# RABGAP1L (Rab GTPase-activating protein 1-like), Gallus gallus

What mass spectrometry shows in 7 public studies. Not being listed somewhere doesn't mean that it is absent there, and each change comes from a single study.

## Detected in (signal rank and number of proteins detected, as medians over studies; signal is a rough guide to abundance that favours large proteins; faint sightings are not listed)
- brain	no. 2100 of 6300 (1 study)
- embryonic fibroblasts	no. 1400 of 2300 (1 study)
- bursa of Fabricius (Gallus gallus with Reticuloendotheliosis virus)	no. 2500 of 5600 (1 study)
- DT40 cells	no. 2700 of 6100 (1 study)
- midbrain	no. 3700 of 5800 (1 study)
- chondrogenic micromass culture	no. 3800 of 5900 (1 study)

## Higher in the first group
- day 15 vs day 1 of chondrogenic culture — chondrogenic micromass cultures from chicken embryonic limb bud chondroprogenitor cells — 2.2x (n=3)
- day 6 vs day 1 of chondrogenic culture — chondrogenic micromass cultures from chicken embryonic limb bud chondroprogenitor cells — 2.3x (n=3)

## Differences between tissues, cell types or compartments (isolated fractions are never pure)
- migrasomes (collagen) vs cell body — Gallus gallus embryo cells — 1.5x higher (n=3)